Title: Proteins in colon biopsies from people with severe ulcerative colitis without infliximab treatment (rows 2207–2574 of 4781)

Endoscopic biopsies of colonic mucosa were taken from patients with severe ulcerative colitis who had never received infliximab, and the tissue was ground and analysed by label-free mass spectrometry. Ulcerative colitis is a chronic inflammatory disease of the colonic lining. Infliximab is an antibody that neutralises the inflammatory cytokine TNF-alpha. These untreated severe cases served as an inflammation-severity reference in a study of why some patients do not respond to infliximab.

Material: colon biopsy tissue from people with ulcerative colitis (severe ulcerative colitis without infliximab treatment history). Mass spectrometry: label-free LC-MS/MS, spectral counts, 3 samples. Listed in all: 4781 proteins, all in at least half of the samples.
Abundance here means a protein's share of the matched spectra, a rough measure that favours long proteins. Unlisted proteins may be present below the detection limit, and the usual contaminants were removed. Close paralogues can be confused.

Rank	Gene	Protein	Amount (ppm)	Seen in
2207	SCAF8	SR-related and CTD-associated factor 8	120	3/3
2208	FGD3	FYVE, RhoGEF and PH domain-containing protein 3	120	3/3
2209	SBDS	Ribosome maturation protein SBDS	120	3/3
2210	USP47	Ubiquitin carboxyl-terminal hydrolase 47	120	3/3
2211	MARK2	Serine/threonine-protein kinase MARK2	120	3/3
2212	BICD2	Protein bicaudal D homolog 2	120	3/3
2213	ZZEF1	Zinc finger ZZ-type and EF-hand domain-containing protein 1	120	3/3
2214	ATP6V0D1	V-type proton ATPase subunit d 1	120	3/3
2215	RBCK1	RanBP-type and C3HC4-type zinc finger-containing protein 1	120	3/3
2216	WBP11	WW domain-binding protein 11	120	3/3
2217	DEFA6	Defensin-6	120	3/3
2218	CDKN2AIP	CDKN2A-interacting protein	120	3/3
2219	ZFPL1	Zinc finger protein-like 1	120	3/3
2220	ME1	NADP-dependent malic enzyme	120	3/3
2221	XPOT	Exportin-T	120	3/3
2222	CEP170B	Centrosomal protein of 170 kDa protein B	120	3/3
2223	AUH	Methylglutaconyl-CoA hydratase, mitochondrial	120	3/3
2224	CELF2	CUGBP Elav-like family member 2	120	3/3
2225	S100A12	Protein S100-A12	120	3/3
2226	ACACA	Acetyl-CoA carboxylase 1	120	3/3
2227	ARFGAP1	ADP-ribosylation factor GTPase-activating protein 1	120	3/3
2228	PIP4K2A	Phosphatidylinositol 5-phosphate 4-kinase type-2 alpha	120	3/3
2229	WASHC2C	WASH complex subunit 2C	120	3/3
2230	TXNDC9	Thioredoxin domain-containing protein 9	120	3/3
2231	DGLUCY	D-glutamate cyclase, mitochondrial	120	3/3
2232	CLEC3B	Tetranectin	120	3/3
2233	GGA3	ADP-ribosylation factor-binding protein GGA3	120	3/3
2234	IGKV3D-20	Immunoglobulin kappa variable 3D-20	120	3/3
2235	SLC2A3/SLC2A14	Solute carrier family 2, facilitated glucose transporter member 3	120	3/3
2236	KGD4	Alpha-ketoglutarate dehydrogenase component 4	120	3/3
2237	PTRHD1	Putative peptidyl-tRNA hydrolase PTRHD1	120	3/3
2238	LIMD1	LIM domain-containing protein 1	120	3/3
2239	IBA57	Iron-sulfur cluster assembly factor IBA57, mitochondrial	120	3/3
2240	FEN1	Flap endonuclease 1	120	3/3
2241	SPART	Spartin	120	3/3
2242	GLRX	Glutaredoxin-1	120	3/3
2243	SMS	Spermine synthase	120	3/3
2244	CCS	Copper chaperone for superoxide dismutase	120	3/3
2245	ISG20	Interferon-stimulated gene 20 kDa protein	120	3/3
2246	DDI2	Protein DDI1 homolog 2	120	3/3
2247	CRIP2	Cysteine-rich protein 2	120	3/3
2248	ITGAL	Integrin alpha-L	120	3/3
2249	CTTNBP2NL	CTTNBP2 N-terminal-like protein	120	3/3
2250	NUDT2	Bis(5'-nucleosyl)-tetraphosphatase [asymmetrical]	120	3/3
2251	SYNJ2BP	Synaptojanin-2-binding protein	120	3/3
2252	RBFOX2	RNA binding protein fox-1 homolog 2	120	3/3
2253	PSPH	Phosphoserine phosphatase	120	3/3
2254	GRAP2	GRB2-related adapter protein 2	120	3/3
2255	CDH5	Cadherin-5	120	3/3
2256	NADK	NAD kinase	120	3/3
2257	XRN2	5'-3' exoribonuclease 2	120	3/3
2258	STX7	Syntaxin-7	120	3/3
2259	RMDN1	Regulator of microtubule dynamics protein 1	120	3/3
2260	UBXN6	UBX domain-containing protein 6	120	3/3
2261	CHL1	Neural cell adhesion molecule L1-like protein	120	3/3
2262	UBL4A	Ubiquitin-like protein 4A	120	3/3
2263	FSTL1	Follistatin-related protein 1	120	3/3
2264	LRRC57	Leucine-rich repeat-containing protein 57	120	3/3
2265	CEP170	Centrosomal protein of 170 kDa	120	3/3
2266	ARHGAP30	Rho GTPase-activating protein 30	120	3/3
2267	ATP6AP1	V-type proton ATPase subunit S1	120	3/3
2268	SELENOM	Selenoprotein M	120	3/3
2269	NIF3L1	NIF3-like protein 1	120	3/3
2270	SLC25A11	Mitochondrial 2-oxoglutarate/malate carrier protein	120	3/3
2271	MRPL43	Large ribosomal subunit protein mL43	120	3/3
2272	NEU1	Sialidase-1	120	3/3
2273	GPT	Alanine aminotransferase 1	120	3/3
2274	TRAP1	Heat shock protein 75 kDa, mitochondrial	120	3/3
2275	PLBD2	Putative phospholipase B-like 2	120	3/3
2276	PPP3R1	Calcineurin subunit B type 1	120	3/3
2277	LAMTOR3	Ragulator complex protein LAMTOR3	120	3/3
2278	THY1	Thy-1 membrane glycoprotein	120	3/3
2279	UBE2L6	Ubiquitin/ISG15-conjugating enzyme E2 L6	120	3/3
2280	PGRMC1	Membrane-associated progesterone receptor component 1	120	3/3
2281	VAMP8	Vesicle-associated membrane protein 8	120	3/3
2282	COX7A2L	Cytochrome c oxidase subunit 7A2-like, mitochondrial	120	3/3
2283	PPM1B	Protein phosphatase 1B	120	3/3
2284	TUBGCP2	Gamma-tubulin complex component 2	120	3/3
2285	SNX15	Sorting nexin-15	120	3/3
2286	TFF3	Trefoil factor 3	120	3/3
2287	JPT2	Jupiter microtubule associated homolog 2	120	3/3
2288	ATP8B1	Phospholipid-transporting ATPase IC	120	3/3
2289	S100A16	Protein S100-A16	120	3/3
2290	WASL	Actin nucleation-promoting factor WASL	120	3/3
2291	TMED4	Transmembrane emp24 domain-containing protein 4	120	3/3
2292	SURF4	Surfeit locus protein 4	120	3/3
2293	ARFGEF1	Brefeldin A-inhibited guanine nucleotide-exchange protein 1	120	3/3
2294	LANCL1	Glutathione S-transferase LANCL1	120	3/3
2295	CARM1	Histone-arginine methyltransferase CARM1	120	3/3
2296	RIPK3	Receptor-interacting serine/threonine-protein kinase 3	120	3/3
2297	DSC2	Desmocollin-2	120	3/3
2298	PAFAH1B2	Platelet-activating factor acetylhydrolase IB subunit alpha2	120	3/3
2299	NAAA	N-acylethanolamine-hydrolyzing acid amidase	120	3/3
2300	EIF3K	Eukaryotic translation initiation factor 3 subunit K	120	3/3
2301	NIPSNAP1	Protein NipSnap homolog 1	120	3/3
2302	CASP4	Caspase-4	120	3/3
2303	FAM162A	Protein FAM162A	120	3/3
2304	APOL2	Apolipoprotein L2	120	3/3
2305	CISD2	CDGSH iron-sulfur domain-containing protein 2	120	3/3
2306	ECE1	Endothelin-converting enzyme 1	120	3/3
2307	TAF15	TATA-binding protein-associated factor 2N	120	3/3
2308	TSPAN8	Tetraspanin-8	120	3/3
2309	WASHC4	WASH complex subunit 4	120	3/3
2310	OSBPL8	Oxysterol-binding protein-related protein 8	120	3/3
2311	DUOX2	Dual oxidase 2	120	2/3
2312	BID	BH3-interacting domain death agonist	120	3/3
2313	B2M	Beta-2-microglobulin	120	3/3
2314	NT5C	5'(3')-deoxyribonucleotidase, cytosolic type	120	3/3
2315	MIX23	Protein MIX23	120	3/3
2316	RPS25	Small ribosomal subunit protein eS25	120	3/3
2317	ISOC1	Isochorismatase domain-containing protein 1	120	3/3
2318	HCK	Tyrosine-protein kinase HCK	120	3/3
2319	GOLPH3L	Golgi phosphoprotein 3-like	120	3/3
2320	TCEAL3	Transcription elongation factor A protein-like 3	120	3/3
2321	MME	Neprilysin	120	3/3
2322	PRMT5	Protein arginine N-methyltransferase 5	120	3/3
2323	PFKM	ATP-dependent 6-phosphofructokinase, muscle type	120	3/3
2324	FNTA	Protein farnesyltransferase/geranylgeranyltransferase type-1 subunit alpha	120	3/3
2325	SEC11A	Signal peptidase complex catalytic subunit SEC11A	120	3/3
2326	RPL13A	Large ribosomal subunit protein uL13	120	3/3
2327	WDFY1	WD repeat and FYVE domain-containing protein 1	120	3/3
2328	EPS8L3	Epidermal growth factor receptor kinase substrate 8-like protein 3	120	3/3
2329	DERA	Deoxyribose-phosphate aldolase	120	3/3
2330	ENTPD1	Ectonucleoside triphosphate diphosphohydrolase 1	120	3/3
2331	OXR1	Oxidation resistance protein 1	120	3/3
2332	SELENOH	Selenoprotein H	120	3/3
2333	ARRB2	Beta-arrestin-2	120	3/3
2334	LY75	Lymphocyte antigen 75	120	2/3
2335	TLE3	Transducin-like enhancer protein 3	120	2/3
2336	CIAO2B	Cytosolic iron-sulfur assembly component 2B	120	3/3
2337	TECR	Very-long-chain enoyl-CoA reductase	120	3/3
2338	GAPVD1	GTPase-activating protein and VPS9 domain-containing protein 1	120	3/3
2339	CYGB	Cytoglobin	120	3/3
2340	GCNT3	Beta-1,3-galactosyl-O-glycosyl-glycoprotein beta-1,6-N-acetylglucosaminyltransferase 3	120	3/3
2341	ASAP1	Arf-GAP with SH3 domain, ANK repeat and PH domain-containing protein 1	120	3/3
2342	YES1	Tyrosine-protein kinase Yes	120	3/3
2343	ACAP1	Arf-GAP with coiled-coil, ANK repeat and PH domain-containing protein 1	120	2/3
2344	LUZP1	Leucine zipper protein 1	120	3/3
2345	HMGA1	High mobility group protein HMG-I/HMG-Y	120	3/3
2346	GBP5	Guanylate-binding protein 5	120	2/3
2347	ALDH3A2	Aldehyde dehydrogenase family 3 member A2	120	3/3
2348	PC	Pyruvate carboxylase, mitochondrial	120	2/3
2349	HGD	Homogentisate 1,2-dioxygenase	120	3/3
2350	NRP1	Neuropilin-1	120	3/3
2351	AKAP9	A-kinase anchor protein 9	120	3/3
2352	AFAP1L2	Actin filament-associated protein 1-like 2	110	3/3
2353	SORT1	Sortilin	110	3/3
2354	TERF2IP	Telomeric repeat-binding factor 2-interacting protein 1	110	3/3
2355	TUBB6	Tubulin beta-6 chain	110	3/3
2356	GALNS	N-acetylgalactosamine-6-sulfatase	110	3/3
2357	LILRB5	Leukocyte immunoglobulin-like receptor subfamily B member 5	110	3/3
2358	PYCR2	Pyrroline-5-carboxylate reductase 2	110	3/3
2359	ACADSB	Short/branched chain specific acyl-CoA dehydrogenase, mitochondrial	110	3/3
2360	ACAD8	Isobutyryl-CoA dehydrogenase, mitochondrial	110	3/3
2361	BOLA2	BolA-like protein 2	110	3/3
2362	RAB44	Ras-related protein Rab-44	110	3/3
2363	PIK3R1	Phosphatidylinositol 3-kinase regulatory subunit alpha	110	3/3
2364	GPHN	Gephyrin	110	3/3
2365	CANT1	Soluble calcium-activated nucleotidase 1	110	3/3
2366	GLS	Glutaminase kidney isoform, mitochondrial	110	3/3
2367	THOC3	THO complex subunit 3	110	3/3
2368	CSTF2	Cleavage stimulation factor subunit 2	110	3/3
2369	ISOC2	Isochorismatase domain-containing protein 2	110	3/3
2370	DAP3	Small ribosomal subunit protein mS29	110	3/3
2371	DLGAP4	Disks large-associated protein 4	110	3/3
2372	IRAK4	Interleukin-1 receptor-associated kinase 4	110	3/3
2373	SLC35A4	SLC35A4 upstream open reading frame protein	110	3/3
2374	DDX46	Probable ATP-dependent RNA helicase DDX46	110	3/3
2375	CCAR1	Cell division cycle and apoptosis regulator protein 1	110	3/3
2376	CPA3	Mast cell carboxypeptidase A	110	3/3
2377	ABHD10	Palmitoyl-protein thioesterase ABHD10, mitochondrial	110	3/3
2378	CCDC25	Coiled-coil domain-containing protein 25	110	3/3
2379	PDP1	[Pyruvate dehydrogenase [acetyl-transferring]]-phosphatase 1, mitochondrial	110	3/3
2380	VBP1	Prefoldin subunit 3	110	3/3
2381	SEPHS2	Selenide, water dikinase 2	110	3/3
2382	ARHGEF7	Rho guanine nucleotide exchange factor 7	110	3/3
2383	SERPINB8	Serpin B8	110	3/3
2384	TSNAX	Translin-associated protein X	110	3/3
2385	SMPDL3A	Cyclic GMP-AMP phosphodiesterase SMPDL3A	110	3/3
2386	RBBP9	Serine hydrolase RBBP9	110	3/3
2387	DTX3L	E3 ubiquitin-protein ligase DTX3L	110	3/3
2388	PROCR	Endothelial protein C receptor	110	3/3
2389	NTAN1	Protein N-terminal asparagine amidohydrolase	110	3/3
2390	NDUFS3	NADH dehydrogenase [ubiquinone] iron-sulfur protein 3, mitochondrial	110	3/3
2391	LCK	Tyrosine-protein kinase Lck	110	3/3
2392	HINT3	Adenosine 5'-monophosphoramidase HINT3	110	3/3
2393	GOLPH3	Golgi phosphoprotein 3	110	3/3
2394	COPS8	COP9 signalosome complex subunit 8	110	3/3
2395	SGTB	Small glutamine-rich tetratricopeptide repeat-containing protein beta	110	3/3
2396	COASY	Bifunctional coenzyme A synthase	110	3/3
2397	ARPC5L	Actin-related protein 2/3 complex subunit 5-like protein	110	3/3
2398	GUK1	Guanylate kinase	110	3/3
2399	OVCA2	Esterase OVCA2	110	3/3
2400	TOMM40	Mitochondrial import receptor subunit TOM40 homolog	110	3/3
2401	LBR	Delta(14)-sterol reductase LBR	110	3/3
2402	POR	NADPH--cytochrome P450 reductase	110	3/3
2403	PTPN7	Tyrosine-protein phosphatase non-receptor type 7	110	3/3
2404	SNX27	Sorting nexin-27	110	3/3
2405	CDKN1B	Cyclin-dependent kinase inhibitor 1B	110	3/3
2406	LSM7	U6 snRNA-associated Sm-like protein LSm7	110	3/3
2407	DCTN6	Dynactin subunit 6	110	3/3
2408	FAM3C	Protein FAM3C	110	3/3
2409	COMMD9	COMM domain-containing protein 9	110	3/3
2410	PTGR2	Prostaglandin reductase 2	110	3/3
2411	ARRB1	Beta-arrestin-1	110	3/3
2412	C8A	Complement component C8 alpha chain	110	3/3
2413	MYH10	Myosin-10	110	3/3
2414	IGKV3-7	Probable non-functional immunoglobulin kappa variable 3-7	110	3/3
2415	RDX	Radixin	110	3/3
2416	TBC1D5	TBC1 domain family member 5	110	3/3
2417	RAP1A	Ras-related protein Rap-1A	110	3/3
2418	GSK3A	Glycogen synthase kinase-3 alpha	110	3/3
2419	PARP14	Protein mono-ADP-ribosyltransferase PARP14	110	2/3
2420	DHRS11	Dehydrogenase/reductase SDR family member 11	110	3/3
2421	AARSD1	Alanyl-tRNA editing protein Aarsd1	110	3/3
2422	RABIF	Guanine nucleotide exchange factor MSS4	110	3/3
2423	B4GALT1	Beta-1,4-galactosyltransferase 1	110	3/3
2424	TMED2	Transmembrane emp24 domain-containing protein 2	110	3/3
2425	DNAJC9	DnaJ homolog subfamily C member 9	110	3/3
2426	TNS2	Tensin-2	110	3/3
2427	MGST1	Microsomal glutathione S-transferase 1	110	3/3
2428	PCBD2	Pterin-4-alpha-carbinolamine dehydratase 2	110	3/3
2429	GOSR1	Golgi SNAP receptor complex member 1	110	3/3
2430	OGFR	Opioid growth factor receptor	110	3/3
2431	MRPS7	Small ribosomal subunit protein uS7m	110	2/3
2432	GPKOW	G-patch domain and KOW motifs-containing protein	110	3/3
2433	ENPP4	Bis(5'-adenosyl)-triphosphatase ENPP4	110	3/3
2434	NUBP1	Cytosolic Fe-S cluster assembly factor NUBP1	110	3/3
2435	SAP30BP	SAP30-binding protein	110	3/3
2436	RPL27A	Large ribosomal subunit protein uL15	110	3/3
2437	BLOC1S5	Biogenesis of lysosome-related organelles complex 1 subunit 5	110	3/3
2438	F11R	Junctional adhesion molecule A	110	3/3
2439	EMD	Emerin	110	3/3
2440	PDGFRB	Platelet-derived growth factor receptor beta	110	3/3
2441	SNRPC	U1 small nuclear ribonucleoprotein C	110	3/3
2442	NME3	Nucleoside diphosphate kinase 3	110	3/3
2443	DYNLRB1	Dynein light chain roadblock-type 1	110	3/3
2444	ARAF	Serine/threonine-protein kinase A-Raf	110	3/3
2445	MLPH	Melanophilin	110	3/3
2446	TJP3	Tight junction protein ZO-3	110	3/3
2447	AAK1	AP2-associated protein kinase 1	110	3/3
2448	RPA3	Replication protein A 14 kDa subunit	110	3/3
2449	SRP14	Signal recognition particle 14 kDa protein	110	3/3
2450	WDR77	Methylosome protein WDR77	110	3/3
2451	PTMA	Prothymosin alpha	110	3/3
2452	LAMTOR1	Ragulator complex protein LAMTOR1	110	3/3
2453	RBM3	RNA-binding protein 3	110	3/3
2454	DIAPH2	Protein diaphanous homolog 2	110	3/3
2455	PPP6R1	Serine/threonine-protein phosphatase 6 regulatory subunit 1	110	3/3
2456	TAP2	Antigen peptide transporter 2	110	3/3
2457	PGM2L1	Glucose 1,6-bisphosphate synthase	110	3/3
2458	PAIP1	Polyadenylate-binding protein-interacting protein 1	110	3/3
2459	PRKCB	Protein kinase C beta type	110	3/3
2460	UPP1	Uridine phosphorylase 1	110	3/3
2461	F5	Coagulation factor V	110	3/3
2462	CCDC124	Coiled-coil domain-containing protein 124	110	3/3
2463	PDAP1	28 kDa heat- and acid-stable phosphoprotein	110	3/3
2464	NAP1L1	Nucleosome assembly protein 1-like 1	110	3/3
2465	NCOA5	Nuclear receptor coactivator 5	110	2/3
2466	CYB5R1	NADH-cytochrome b5 reductase 1	110	3/3
2467	ARHGAP18	Rho GTPase-activating protein 18	110	3/3
2468	GIMAP4	GTPase IMAP family member 4	110	3/3
2469	ASH2L	Set1/Ash2 histone methyltransferase complex subunit ASH2	110	2/3
2470	FGD4	FYVE, RhoGEF and PH domain-containing protein 4	110	3/3
2471	NDUFS5	NADH dehydrogenase [ubiquinone] iron-sulfur protein 5	110	3/3
2472	CPB1	Carboxypeptidase B	110	2/3
2473	NUP98	Nuclear pore complex protein Nup98-Nup96	110	3/3
2474	MAN2B2	Epididymis-specific alpha-mannosidase	110	3/3
2475	C8B	Complement component C8 beta chain	110	3/3
2476	CTH	Cystathionine gamma-lyase	110	3/3
2477	HSPA4L	Heat shock 70 kDa protein 4L	110	3/3
2478	MED15	Mediator of RNA polymerase II transcription subunit 15	110	3/3
2479	HAX1	HCLS1-associated protein X-1	110	3/3
2480	BDH1	D-beta-hydroxybutyrate dehydrogenase, mitochondrial	110	3/3
2481	NUP37	Nucleoporin Nup37	110	3/3
2482	SKIC8	Superkiller complex protein 8	110	3/3
2483	TRAPPC4	Trafficking protein particle complex subunit 4	110	3/3
2484	PSTPIP1	Proline-serine-threonine phosphatase-interacting protein 1	110	3/3
2485	ALOX5	Polyunsaturated fatty acid 5-lipoxygenase	110	2/3
2486	GRSF1	G-rich sequence factor 1	100	3/3
2487	MRPS31	Small ribosomal subunit protein mS31	100	3/3
2488	AFTPH	Aftiphilin	100	3/3
2489	IRF2BPL	Probable E3 ubiquitin-protein ligase IRF2BPL	100	3/3
2490	S100P	Protein S100-P	100	3/3
2491	NUP214	Nuclear pore complex protein Nup214	100	3/3
2492	S100A6	Protein S100-A6	100	3/3
2493	LUC7L2	Putative RNA-binding protein Luc7-like 2	100	3/3
2494	CTPS2	CTP synthase 2	100	3/3
2495	PLXDC2	Plexin domain-containing protein 2	100	3/3
2496	PTK2	Focal adhesion kinase 1	100	3/3
2497	SCPEP1	Retinoid-inducible serine carboxypeptidase	100	3/3
2498	TMED5	Transmembrane emp24 domain-containing protein 5	100	3/3
2499	DMTN	Dematin	100	3/3
2500	DCP1A	mRNA-decapping enzyme 1A	100	3/3
2501	RGS14	Regulator of G-protein signaling 14	100	3/3
2502	PPP1R9B	Neurabin-2	100	3/3
2503	VPS33A	Vacuolar protein sorting-associated protein 33A	100	3/3
2504	MTA2	Metastasis-associated protein MTA2	100	3/3
2505	SHPK	Sedoheptulokinase	100	3/3
2506	RABEPK	Rab9 effector protein with kelch motifs	100	3/3
2507	LSM3	U6 snRNA-associated Sm-like protein LSm3	100	3/3
2508	MCM4	DNA replication licensing factor MCM4	100	3/3
2509	HGH1	Protein HGH1 homolog	100	3/3
2510	SKIC2	Superkiller complex protein 2	100	3/3
2511	MFGE8	Lactadherin	100	3/3
2512	CEMIP2	Cell surface hyaluronidase CEMIP2	100	3/3
2513	ADISSP	Adipose-secreted signaling protein	100	3/3
2514	GPX7	Glutathione peroxidase 7	100	3/3
2515	CD151	CD151 antigen	100	3/3
2516	TEP1	Telomerase protein component 1	100	3/3
2517	SYNGR2	Synaptogyrin-2	100	3/3
2518	SARS2	Serine--tRNA ligase, mitochondrial	100	3/3
2519	CYC1	Cytochrome c1, heme protein, mitochondrial	100	3/3
2520	SNRPD3	Small nuclear ribonucleoprotein Sm D3	100	3/3
2521	CEACAM1	Cell adhesion molecule CEACAM1	100	3/3
2522	MSRB3	Methionine-R-sulfoxide reductase B3	100	3/3
2523	LACTB2	Endoribonuclease LACTB2	100	3/3
2524	TTC9C	Tetratricopeptide repeat protein 9C	100	3/3
2525	RNF113A	E3 ubiquitin-protein ligase RNF113A	100	3/3
2526	MAPRE3	Microtubule-associated protein RP/EB family member 3	100	3/3
2527	ATG5	Autophagy protein 5	100	3/3
2528	MT-CO2	Cytochrome c oxidase subunit 2	100	3/3
2529	PCSK1	Neuroendocrine convertase 1	100	3/3
2530	REPS1	RalBP1-associated Eps domain-containing protein 1	100	3/3
2531	MUC1	Mucin-1	100	3/3
2532	TARDBP	TAR DNA-binding protein 43	100	3/3
2533	EGFR	Epidermal growth factor receptor	100	3/3
2534	DYNLL1	Dynein light chain 1, cytoplasmic	100	3/3
2535	POLDIP3	Polymerase delta-interacting protein 3	100	3/3
2536	TRA2B	Transformer-2 protein homolog beta	100	3/3
2537	CHCHD5	Coiled-coil-helix-coiled-coil-helix domain-containing protein 5	100	3/3
2538	ENY2	Transcription and mRNA export factor ENY2	100	3/3
2539	MRPL12	Large ribosomal subunit protein bL12m	100	3/3
2540	HLA-DPA1	HLA class II histocompatibility antigen, DP alpha 1 chain	100	3/3
2541	VPS33B	Vacuolar protein sorting-associated protein 33B	100	3/3
2542	AP1S2	AP-1 complex subunit sigma-2	100	3/3
2543	GLRX5	Glutaredoxin-related protein 5, mitochondrial	100	3/3
2544	COMMD3	COMM domain-containing protein 3	100	3/3
2545	EMC8	ER membrane protein complex subunit 8	100	3/3
2546	WBP2	WW domain-binding protein 2	100	3/3
2547	RPS24	Small ribosomal subunit protein eS24	100	3/3
2548	ROCK2	Rho-associated protein kinase 2	100	3/3
2549	QPCT	Glutaminyl-peptide cyclotransferase	100	3/3
2550	MFAP2	Microfibrillar-associated protein 2	100	3/3
2551	IL1B	Interleukin-1 beta	100	3/3
2552	BTN3A3	Butyrophilin subfamily 3 member A3	100	3/3
2553	SNRNP200	U5 small nuclear ribonucleoprotein 200 kDa helicase	100	2/3
2554	CXCL5	C-X-C motif chemokine 5	100	3/3
2555	DUT	Deoxyuridine 5'-triphosphate nucleotidohydrolase, mitochondrial	100	3/3
2556	DNAJA1	DnaJ homolog subfamily A member 1	100	3/3
2557	C8G	Complement component C8 gamma chain	100	3/3
2558	CTSL	Procathepsin L	100	3/3
2559	METAP1	Methionine aminopeptidase 1	100	3/3
2560	HSCB	Iron-sulfur cluster co-chaperone protein HscB	100	3/3
2561	MICALL1	MICAL-like protein 1	100	3/3
2562	RFTN1	Raftlin	100	3/3
2563	SIRT2	NAD-dependent protein deacetylase sirtuin-2	100	3/3
2564	CHP1	Calcineurin B homologous protein 1	100	3/3
2565	NDUFA13	NADH dehydrogenase [ubiquinone] 1 alpha subcomplex subunit 13	100	3/3
2566	ABCC3	ATP-binding cassette sub-family C member 3	100	3/3
2567	SAMD9	Sterile alpha motif domain-containing protein 9	100	3/3
2568	TBC1D15	TBC1 domain family member 15	100	3/3
2569	TNFAIP8	Tumor necrosis factor alpha-induced protein 8	100	3/3
2570	NAA15	N-alpha-acetyltransferase 15, NatA auxiliary subunit	100	3/3
2571	HDDC3	Guanosine-3',5'-bis(diphosphate) 3'-pyrophosphohydrolase MESH1	100	3/3
2572	NUDT16	U8 snoRNA-decapping enzyme	100	3/3
2573	PYM1	Partner of Y14 and mago	100	3/3
2574	RBM47	RNA-binding protein 47	100	3/3